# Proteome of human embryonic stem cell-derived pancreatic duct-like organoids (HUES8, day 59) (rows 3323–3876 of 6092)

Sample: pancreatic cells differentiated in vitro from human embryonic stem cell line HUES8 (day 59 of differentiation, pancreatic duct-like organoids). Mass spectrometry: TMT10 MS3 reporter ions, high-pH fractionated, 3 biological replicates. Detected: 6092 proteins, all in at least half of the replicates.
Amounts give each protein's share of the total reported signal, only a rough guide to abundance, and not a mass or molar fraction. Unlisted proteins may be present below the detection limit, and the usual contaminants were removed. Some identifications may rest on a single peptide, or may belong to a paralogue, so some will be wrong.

| Gene | Accession | Share (ppm) |
| --- | --- | --- |
| CBWD2 | CBWD2 | 18 |
| EHMT1 | Q9H9B1 | 18 |
| CKS1B | P61024 | 18 |
| ZNF185 | O15231 | 18 |
| SFSWAP | Q12872 | 18 |
| SUN2 | Q9UH99 | 18 |
| SMAD5 | Q99717 | 18 |
| WBP4 | O75554 | 18 |
| LYAR | Q9NX58 | 18 |
| COIL | P38432 | 18 |
| TBC1D10B | Q4KMP7 | 18 |
| GPKOW | Q92917 | 18 |
| UBQLN2 | Q9UHD9 | 18 |
| EMC7 | Q9NPA0 | 18 |
| TSC22D1 | Q15714 | 18 |
| TRAFD1 | O14545 | 18 |
| HARS2 | P49590 | 18 |
| CPSF3L | CPSF3L | 18 |
| TRAPPC4 | Q9Y296 | 18 |
| TSSC4 | Q9Y5U2 | 18 |
| GNA13 | Q14344 | 18 |
| SRR | Q9GZT4 | 18 |
| FBXL18 | Q96ME1 | 18 |
| TMED5 | Q9Y3A6 | 18 |
| DDHD1 | Q8NEL9 | 18 |
| MICALL1 | Q8N3F8 | 18 |
| MLH1 | P40692 | 18 |
| ATF7IP | Q6VMQ6 | 18 |
| PIR | O00625 | 18 |
| GNPAT | O15228 | 18 |
| FBLN1 | P23142 | 18 |
| KIF5C | O60282 | 18 |
| RSRC2 | Q7L4I2 | 18 |
| MIOS | Q9NXC5 | 18 |
| TOMM22 | Q9NS69 | 18 |
| SDR39U1 | Q9NRG7 | 18 |
| CYB5B | O43169 | 18 |
| MRPL33 | O75394 | 18 |
| THUMPD3 | Q9BV44 | 18 |
| CMC1 | Q7Z7K0 | 18 |
| CLCN3 | P51790 | 18 |
| MRPL9 | Q9BYD2 | 18 |
| GSK3A | P49840 | 18 |
| TMEM205 | Q6UW68 | 18 |
| COPS8 | Q99627 | 18 |
| GPX8 | Q8TED1 | 17 |
| CWC22 | Q9HCG8 | 17 |
| VAT1L | Q9HCJ6 | 17 |
| MGME1 | Q9BQP7 | 17 |
| TSC22D4 | Q9Y3Q8 | 17 |
| PBX2 | P40425 | 17 |
| MRPS6 | P82932 | 17 |
| POGLUT1 | Q8NBL1 | 17 |
| MPP5 | MPP5 | 17 |
| TACC1 | O75410 | 17 |
| ARPP19 | P56211 | 17 |
| RAB22A | Q9UL26 | 17 |
| NOVA2 | Q9UNW9 | 17 |
| MRPL16 | Q9NX20 | 17 |
| SUGP1 | Q8IWZ8 | 17 |
| CDKN2A | CDKN2A | 17 |
| FAM118B | Q9BPY3 | 17 |
| ACAP2 | Q15057 | 17 |
| NDUFB6 | O95139 | 17 |
| ITM2C | Q9NQX7 | 17 |
| YIPF4 | Q9BSR8 | 17 |
| ZC3H6 | P61129 | 17 |
| NCDN | Q9UBB6 | 17 |
| EXOSC4 | Q9NPD3 | 17 |
| ALKBH5 | Q6P6C2 | 17 |
| KIAA0319L | Q8IZA0 | 17 |
| STAT2 | P52630 | 17 |
| MIEN1 | Q9BRT3 | 17 |
| FKBP14 | Q9NWM8 | 17 |
| MED17 | Q9NVC6 | 17 |
| IMP4 | Q96G21 | 17 |
| TUBGCP3 | Q96CW5 | 17 |
| C11orf68 | Q9H3H3 | 17 |
| PTPN2 | P17706 | 17 |
| POU2F1 | P14859 | 17 |
| LIN28B | Q6ZN17 | 17 |
| GP2 | P55259 | 17 |
| SAMHD1 | Q9Y3Z3 | 17 |
| TH1L | TH1L | 17 |
| WRNIP1 | Q96S55 | 17 |
| DNAJC11 | Q9NVH1 | 17 |
| DOPEY2 | DOPEY2 | 17 |
| TPRKB | Q9Y3C4 | 17 |
| ERO1LB | ERO1LB | 17 |
| NBEAL1 | Q6ZS30 | 17 |
| CDK2AP1 | O14519 | 17 |
| RRP1B | Q14684 | 17 |
| PITPNM1 | O00562 | 17 |
| ARMC8 | Q8IUR7 | 17 |
| MTA3 | Q9BTC8 | 17 |
| MEAF6 | Q9HAF1 | 16 |
| PAIP2 | Q9BPZ3 | 16 |
| COG7 | P83436 | 16 |
| MRPS36 | MRPS36 | 16 |
| SORT1 | Q99523 | 16 |
| TDP2 | O95551 | 16 |
| FCHO2 | Q0JRZ9 | 16 |
| CDC27 | P30260 | 16 |
| BPGM | P07738 | 16 |
| TCEAL4 | Q96EI5 | 16 |
| RIPK1 | Q13546 | 16 |
| SLC12A7 | Q9Y666 | 16 |
| TACO1 | Q9BSH4 | 16 |
| RAB8B | Q92930 | 16 |
| GEMIN6 | Q8WXD5 | 16 |
| COPS7A | Q9UBW8 | 16 |
| VPS11 | Q9H270 | 16 |
| CCDC9 | Q9Y3X0 | 16 |
| PHC2 | Q8IXK0 | 16 |
| POLR2D | O15514 | 16 |
| CEP170B | Q9Y4F5 | 16 |
| MCAT | Q8IVS2 | 16 |
| UAP1 | Q16222 | 16 |
| PYCRL | PYCRL | 16 |
| ACOX3 | O15254 | 16 |
| ATP6AP2 | O75787 | 16 |
| UTP14A | Q9BVJ6 | 16 |
| PHF14 | O94880 | 16 |
| MAP2K7 | O14733 | 16 |
| NDUFB7 | P17568 | 16 |
| RDH13 | Q8NBN7 | 16 |
| RTFDC1 | RTFDC1 | 16 |
| GET4 | Q7L5D6 | 16 |
| PRAF2 | O60831 | 16 |
| SPRYD4 | Q8WW59 | 16 |
| TERF2IP | Q9NYB0 | 16 |
| EIF2B5 | Q13144 | 16 |
| NSA2 | O95478 | 16 |
| HMCES | Q96FZ2 | 16 |
| NME3 | Q13232 | 16 |
| SOAT1 | P35610 | 16 |
| VPS53 | Q5VIR6 | 16 |
| MED29 | Q9NX70 | 16 |
| C2orf49 | Q9BVC5 | 16 |
| MALT1 | Q9UDY8 | 16 |
| MAN2A1 | Q16706 | 16 |
| LRWD1 | Q9UFC0 | 16 |
| MYD88 | Q99836 | 16 |
| MSH3 | P20585 | 16 |
| DOHH | Q9BU89 | 16 |
| LRCH3 | Q96II8 | 15 |
| IGFBP7 | Q16270 | 15 |
| YIPF3 | Q9GZM5 | 15 |
| TLK2 | Q86UE8 | 15 |
| CDC23 | Q9UJX2 | 15 |
| VPS37B | Q9H9H4 | 15 |
| CCZ1 | P86791 | 15 |
| RNF213 | Q63HN8 | 15 |
| GRHL2 | Q6ISB3 | 15 |
| MRPL28 | Q13084 | 15 |
| DUSP12 | Q9UNI6 | 15 |
| CDC42EP1 | Q00587 | 15 |
| TRIM23 | P36406 | 15 |
| XPO4 | Q9C0E2 | 15 |
| NVL | O15381 | 15 |
| RB1 | P06400 | 15 |
| COL6A1 | P12109 | 15 |
| PPP1CC | P36873 | 15 |
| GORAB | Q5T7V8 | 15 |
| NT5C | Q8TCD5 | 15 |
| LRCH4 | O75427 | 15 |
| PSME4 | Q14997 | 15 |
| CCDC186 | Q7Z3E2 | 15 |
| FRYL | O94915 | 15 |
| RPL26L1 | Q9UNX3 | 15 |
| MAOB | P27338 | 15 |
| SDAD1 | Q9NVU7 | 15 |
| MPG | P29372 | 15 |
| MTCH1 | Q9NZJ7 | 15 |
| VAMP7 | P51809 | 15 |
| TNIK | Q9UKE5 | 15 |
| CXADR | P78310 | 15 |
| UBE2R2 | Q712K3 | 15 |
| IGF2 | P01344 | 15 |
| AIF1L | Q9BQI0 | 15 |
| PPFIBP2 | Q8ND30 | 15 |
| FAM169A | Q9Y6X4 | 15 |
| PNPLA6 | Q8IY17 | 15 |
| TOR1A | O14656 | 15 |
| EPN2 | O95208 | 15 |
| DDX54 | Q8TDD1 | 15 |
| FARP2 | O94887 | 15 |
| NDUFB1 | O75438 | 15 |
| ABHD16A | O95870 | 15 |
| TXN2 | Q99757 | 15 |
| TSPAN10 | Q9H1Z9 | 15 |
| RBM7 | Q9Y580 | 15 |
| KRI1 | Q8N9T8 | 15 |
| ZNF844 | Q08AG5 | 15 |
| CCDC94 | CCDC94 | 15 |
| C1orf52 | Q8N6N3 | 15 |
| RFK | Q969G6 | 15 |
| SUPV3L1 | Q8IYB8 | 15 |
| ISCU | Q9H1K1 | 15 |
| PRKD2 | Q9BZL6 | 15 |
| OSBPL11 | Q9BXB4 | 15 |
| NEMF | O60524 | 15 |
| SQLE | Q14534 | 15 |
| VPS51 | Q9UID3 | 15 |
| UTP20 | O75691 | 15 |
| HELLS | Q9NRZ9 | 15 |
| BLM | P54132 | 15 |
| ISCA2 | Q86U28 | 15 |
| ARMC1 | Q9NVT9 | 15 |
| FLYWCH2 | Q96CP2 | 15 |
| SSBP3 | Q9BWW4 | 15 |
| PNISR | Q8TF01 | 15 |
| TRIP13 | Q15645 | 14 |
| NO66 | NO66 | 14 |
| CD276 | Q5ZPR3 | 14 |
| LDAH | Q9H6V9 | 14 |
| MCMBP | Q9BTE3 | 14 |
| NCSTN | Q92542 | 14 |
| DPP7 | Q9UHL4 | 14 |
| OVCA2 | Q8WZ82 | 14 |
| TOM1L2 | Q6ZVM7 | 14 |
| PDP1 | Q9P0J1 | 14 |
| ARMCX2 | Q7L311 | 14 |
| TRIM21 | P19474 | 14 |
| ERCC2 | P18074 | 14 |
| GCLM | P48507 | 14 |
| EPB41L5 | Q9HCM4 | 14 |
| FABP3 | P05413 | 14 |
| OPTN | Q96CV9 | 14 |
| WIPI2 | Q9Y4P8 | 14 |
| KIF1B | O60333 | 14 |
| MED18 | Q9BUE0 | 14 |
| TRAPPC12 | Q8WVT3 | 14 |
| USP19 | O94966 | 14 |
| LDLR | P01130 | 14 |
| GSTCD | Q8NEC7 | 14 |
| UBE2G1 | P62253 | 14 |
| KLC3 | Q6P597 | 14 |
| NUDT4 | Q9NZJ9 | 14 |
| SP1 | P08047 | 14 |
| NXT1 | Q9UKK6 | 14 |
| MRPS28 | Q9Y2Q9 | 14 |
| PML | P29590 | 14 |
| TMEM11 | P17152 | 14 |
| BLOC1S1 | P78537 | 14 |
| RPL36AL | Q969Q0 | 14 |
| VSNL1 | P62760 | 14 |
| GABPA | Q06546 | 14 |
| EMC10 | Q5UCC4 | 14 |
| ARL6IP4 | Q66PJ3 | 14 |
| NDRG3 | Q9UGV2 | 14 |
| CHD1L | Q86WJ1 | 14 |
| DACH2 | Q96NX9 | 14 |
| WDR75 | Q8IWA0 | 14 |
| JAGN1 | Q8N5M9 | 14 |
| MAP3K7 | O43318 | 14 |
| FHOD1 | Q9Y613 | 14 |
| DCAF13 | Q9NV06 | 14 |
| DPM3 | Q9P2X0 | 14 |
| C21orf59 | C21orf59 | 14 |
| KRR1 | Q13601 | 14 |
| ARHGEF18 | Q6ZSZ5 | 14 |
| UBE2Q1 | Q7Z7E8 | 14 |
| CBL | P22681 | 14 |
| SMYD5 | Q6GMV2 | 14 |
| HIST1H2BL | HIST1H2BL | 14 |
| HMGN4 | O00479 | 14 |
| TOM1L1 | O75674 | 14 |
| SLAIN2 | Q9P270 | 14 |
| GLTSCR2 | GLTSCR2 | 14 |
| ZNF687 | Q8N1G0 | 14 |
| UBE3C | Q15386 | 14 |
| MXRA7 | P84157 | 14 |
| OSGEP | Q9NPF4 | 14 |
| QTRTD1 | QTRTD1 | 14 |
| TMEM106B | Q9NUM4 | 14 |
| RBKS | Q9H477 | 14 |
| RNF113A | O15541 | 14 |
| CKS2 | P33552 | 13 |
| GCC1 | Q96CN9 | 13 |
| STOM | P27105 | 13 |
| CASC3 | O15234 | 13 |
| MTMR6 | Q9Y217 | 13 |
| CST3 | P01034 | 13 |
| APOOL | Q6UXV4 | 13 |
| RPIA | P49247 | 13 |
| ATG4B | Q9Y4P1 | 13 |
| NEDD4 | P46934 | 13 |
| BSDC1 | Q9NW68 | 13 |
| PAPSS2 | O95340 | 13 |
| NR2F6 | P10588 | 13 |
| MMTAG2 | Q9BU76 | 13 |
| UBR1 | Q8IWV7 | 13 |
| FOCAD | Q5VW36 | 13 |
| DAPK3 | O43293 | 13 |
| NOL9 | Q5SY16 | 13 |
| BARD1 | Q99728 | 13 |
| GDPD1 | Q8N9F7 | 13 |
| ATXN7L3B | Q96GX2 | 13 |
| ELOF1 | P60002 | 13 |
| PPP6R2 | O75170 | 13 |
| LEPREL2 | LEPREL2 | 13 |
| SUOX | P51687 | 13 |
| SETDB1 | Q15047 | 13 |
| TRIP4 | Q15650 | 13 |
| ZDHHC3 | Q9NYG2 | 13 |
| CHP1 | Q99653 | 13 |
| WIZ | O95785 | 13 |
| HEATR3 | Q7Z4Q2 | 13 |
| DIP2B | Q9P265 | 13 |
| MECP2 | P51608 | 13 |
| AUP1 | Q9Y679 | 13 |
| C17orf49 | C17orf49 | 13 |
| LYRM7 | Q5U5X0 | 13 |
| ANKRD28 | O15084 | 13 |
| HLCS | P50747 | 13 |
| FAM83H | Q6ZRV2 | 13 |
| NAA35 | Q5VZE5 | 13 |
| ANO6 | Q4KMQ2 | 13 |
| MYL9 | P24844 | 13 |
| MORF4L2 | Q15014 | 13 |
| SIRT1 | Q96EB6 | 13 |
| MEST | Q5EB52 | 13 |
| RAP1A | P62834 | 13 |
| NCOR1 | O75376 | 13 |
| VKORC1 | Q9BQB6 | 13 |
| TRPT1 | Q86TN4 | 13 |
| GABPB1 | Q06547 | 13 |
| AAGAB | Q6PD74 | 13 |
| NAALADL2 | Q58DX5 | 13 |
| STX4 | Q12846 | 13 |
| AVL9 | Q8NBF6 | 13 |
| TDG | Q13569 | 13 |
| RETSAT | Q6NUM9 | 13 |
| MED22 | Q15528 | 13 |
| RAB34 | RAB34 | 13 |
| STXBP4 | Q6ZWJ1 | 13 |
| RXRA | P19793 | 13 |
| ABCC1 | P33527 | 13 |
| POLE3 | Q9NRF9 | 13 |
| HMGN5 | P82970 | 13 |
| ANKHD1 | Q8IWZ3 | 13 |
| SYNE1 | Q8NF91 | 13 |
| GGA3 | Q9NZ52 | 13 |
| ARG2 | P78540 | 13 |
| NIFK | Q9BYG3 | 13 |
| NAB2 | Q15742 | 13 |
| LPIN3 | Q9BQK8 | 13 |
| MAVS | Q7Z434 | 13 |
| PDDC1 | PDDC1 | 13 |
| BAG2 | O95816 | 13 |
| STK10 | O94804 | 13 |
| CDC40 | O60508 | 13 |
| MRPL23 | Q16540 | 13 |
| STX18 | Q9P2W9 | 13 |
| PROM1 | O43490 | 13 |
| CEACAM1 | P13688 | 13 |
| MED15 | Q96RN5 | 12 |
| GGA1 | Q9UJY5 | 12 |
| FAM162A | Q96A26 | 12 |
| LSM1 | O15116 | 12 |
| MRPS25 | P82663 | 12 |
| RPRD2 | Q5VT52 | 12 |
| TMEM2 | TMEM2 | 12 |
| MRRF | Q96E11 | 12 |
| DOCK1 | Q14185 | 12 |
| GINS4 | Q9BRT9 | 12 |
| NOL10 | Q9BSC4 | 12 |
| ITCH | Q96J02 | 12 |
| GCHFR | P30047 | 12 |
| CHCHD5 | Q9BSY4 | 12 |
| PIK3R1 | P27986 | 12 |
| POLR1A | O95602 | 12 |
| IAH1 | Q2TAA2 | 12 |
| FNBP4 | Q8N3X1 | 12 |
| PPP1R18 | Q6NYC8 | 12 |
| SALL4 | Q9UJQ4 | 12 |
| DNMT3B | Q9UBC3 | 12 |
| SPATA20 | Q8TB22 | 12 |
| FNTB | P49356 | 12 |
| MDC1 | Q14676 | 12 |
| ART4 | Q93070 | 12 |
| TPRG1L | Q5T0D9 | 12 |
| SCFD2 | Q8WU76 | 12 |
| JUND | P17535 | 12 |
| LANCL2 | Q9NS86 | 12 |
| CCDC125 | Q86Z20 | 12 |
| CCDC43 | Q96MW1 | 12 |
| RNMTL1 | RNMTL1 | 12 |
| BRD2 | P25440 | 12 |
| PRMT3 | O60678 | 12 |
| RSBN1 | Q5VWQ0 | 12 |
| RBFOX2 | O43251 | 12 |
| NDRG2 | Q9UN36 | 12 |
| RABGEF1 | Q9UJ41 | 12 |
| CAPN7 | Q9Y6W3 | 12 |
| TBK1 | Q9UHD2 | 12 |
| HTRA2 | O43464 | 12 |
| PBX1 | P40424 | 12 |
| SERF2 | P84101 | 12 |
| HTATIP2 | Q9BUP3 | 12 |
| AAR2 | Q9Y312 | 12 |
| TANK | Q92844 | 12 |
| AHCTF1 | Q8WYP5 | 12 |
| SBNO1 | A3KN83 | 12 |
| SEPTIN6 | Q14141 | 12 |
| TRAPPC5 | Q8IUR0 | 12 |
| SH3KBP1 | Q96B97 | 12 |
| WIPF2 | Q8TF74 | 12 |
| STK39 | Q9UEW8 | 12 |
| UBE2A | P49459 | 12 |
| MAGED1 | Q9Y5V3 | 12 |
| OBSL1 | O75147 | 12 |
| EDEM2 | Q9BV94 | 12 |
| NUCKS1 | Q9H1E3 | 12 |
| RANBP9 | Q96S59 | 12 |
| MED24 | O75448 | 12 |
| KIN | O60870 | 12 |
| PANK2 | Q9BZ23 | 12 |
| TRUB1 | Q8WWH5 | 12 |
| MACROD1 | Q9BQ69 | 12 |
| NQO2 | P16083 | 12 |
| MCM3AP | O60318 | 12 |
| FNDC3B | Q53EP0 | 12 |
| PPP2R5A | Q15172 | 12 |
| FIBP | O43427 | 12 |
| TNS3 | Q68CZ2 | 12 |
| MRPL51 | Q4U2R6 | 12 |
| CADPS | Q9ULU8 | 12 |
| ARHGEF40 | Q8TER5 | 12 |
| C5orf51 | C5orf51 | 12 |
| TP53RK | Q96S44 | 12 |
| EIF2D | P41214 | 12 |
| UBAC2 | Q8NBM4 | 12 |
| SUMF1 | Q8NBK3 | 12 |
| MRPL34 | Q9BQ48 | 12 |
| SLIT2 | O94813 | 12 |
| INTS6 | Q9UL03 | 12 |
| RRP7A | Q9Y3A4 | 12 |
| SOWAHC | Q53LP3 | 11 |
| SMPD4 | Q9NXE4 | 11 |
| ADCK4 | ADCK4 | 11 |
| PIGK | Q92643 | 11 |
| PFKFB3 | Q16875 | 11 |
| TLE3 | Q04726 | 11 |
| CHD7 | Q9P2D1 | 11 |
| TTYH3 | Q9C0H2 | 11 |
| STIM1 | Q13586 | 11 |
| LIMCH1 | Q9UPQ0 | 11 |
| IRF3 | Q14653 | 11 |
| MON2 | Q7Z3U7 | 11 |
| POP7 | O75817 | 11 |
| MFN1 | Q8IWA4 | 11 |
| TBC1D13 | Q9NVG8 | 11 |
| NLE1 | Q9NVX2 | 11 |
| LSM5 | Q9Y4Y9 | 11 |
| EXOC6 | Q8TAG9 | 11 |
| LHPP | Q9H008 | 11 |
| KIF13A | Q9H1H9 | 11 |
| PSMG2 | Q969U7 | 11 |
| GNE | Q9Y223 | 11 |
| FANCI | Q9NVI1 | 11 |
| KIF21A | Q7Z4S6 | 11 |
| LRRC20 | Q8TCA0 | 11 |
| ARIH2 | O95376 | 11 |
| PARS2 | Q7L3T8 | 11 |
| C17orf59 | C17orf59 | 11 |
| TSSC1 | TSSC1 | 11 |
| CTNNBIP1 | Q9NSA3 | 11 |
| UBL4A | P11441 | 11 |
| NDNL2 | NDNL2 | 11 |
| COQ5 | Q5HYK3 | 11 |
| PDX1 | P52945 | 11 |
| FLAD1 | Q8NFF5 | 11 |
| TRIM56 | Q9BRZ2 | 11 |
| GNA11 | P29992 | 11 |
| PIGS | Q96S52 | 11 |
| MEMO1 | Q9Y316 | 11 |
| SRA1 | Q9HD15 | 11 |
| C18orf32 | Q8TCD1 | 11 |
| POLR2I | P36954 | 11 |
| PLEKHA1 | Q9HB21 | 11 |
| VPS26B | Q4G0F5 | 11 |
| INTS9 | Q9NV88 | 11 |
| TAF4 | O00268 | 11 |
| FOXRED1 | Q96CU9 | 11 |
| GXYLT1 | Q4G148 | 11 |
| PACSIN3 | Q9UKS6 | 11 |
| MRPS33 | Q9Y291 | 11 |
| STX6 | O43752 | 11 |
| PHRF1 | Q9P1Y6 | 11 |
| C7orf50 | C7orf50 | 11 |
| SLFN5 | Q08AF3 | 11 |
| WDR4 | P57081 | 11 |
| VPS13A | Q96RL7 | 11 |
| GATC | O43716 | 11 |
| PALM | O75781 | 11 |
| IPO11 | Q9UI26 | 11 |
| CTCF | P49711 | 11 |
| EIF2AK4 | Q9P2K8 | 11 |
| DMAP1 | Q9NPF5 | 11 |
| MT-ATP6 | P00846 | 11 |
| PRMT6 | Q96LA8 | 11 |
| GNPDA2 | Q8TDQ7 | 11 |
| TRADD | Q15628 | 11 |
| SMG8 | Q8ND04 | 11 |
| MTX3 | Q5HYI7 | 11 |
| YBX3 | P16989 | 11 |
| ANAPC1 | Q9H1A4 | 11 |
| ZFYVE1 | Q9HBF4 | 11 |
| PNO1 | Q9NRX1 | 11 |
| BLOC1S2 | Q6QNY1 | 11 |
| C19orf25 | Q9UFG5 | 11 |
| CEP250 | Q9BV73 | 11 |
| VTI1B | Q9UEU0 | 11 |
| GLTP | Q9NZD2 | 11 |
| TDRP | Q86YL5 | 11 |
| NCOA7 | Q8NI08 | 11 |
| SCAMP4 | Q969E2 | 11 |
| SOX9 | P48436 | 11 |
| NOL7 | Q9UMY1 | 11 |
| RSL24D1 | Q9UHA3 | 11 |
| MRPL21 | Q7Z2W9 | 11 |
| LTN1 | O94822 | 11 |
| INPP4A | Q96PE3 | 11 |
| DVL3 | Q92997 | 11 |
| IMP3 | Q9NV31 | 11 |
| CMBL | Q96DG6 | 10 |
| NADK2 | Q4G0N4 | 10 |
| PI4KA | P42356 | 10 |
| AKT2 | P31751 | 10 |
| NFS1 | Q9Y697 | 10 |
| CYR61 | CYR61 | 10 |
| UCK2 | Q9BZX2 | 10 |
| C17orf75 | Q9HAS0 | 10 |
| MRPL20 | Q9BYC9 | 10 |
| BTD | P43251 | 10 |
| NOP14 | P78316 | 10 |
| NBEAL2 | Q6ZNJ1 | 10 |
| TRAPPC6B | Q86SZ2 | 10 |
| ERGIC2 | Q96RQ1 | 10 |
| ENDOG | Q14249 | 10 |
| OXR1 | Q8N573 | 10 |
| MAPK8 | P45983 | 10 |
| ANAPC5 | Q9UJX4 | 10 |
| TIMM10B | Q9Y5J6 | 10 |
| NADSYN1 | Q6IA69 | 10 |
| C20orf27 | C20orf27 | 10 |
| CCNK | O75909 | 10 |
| TTC27 | Q6P3X3 | 10 |
| TBC1D5 | Q92609 | 10 |
| MAN1A2 | O60476 | 10 |
| TBCEL | Q5QJ74 | 10 |
| CDH2 | P19022 | 10 |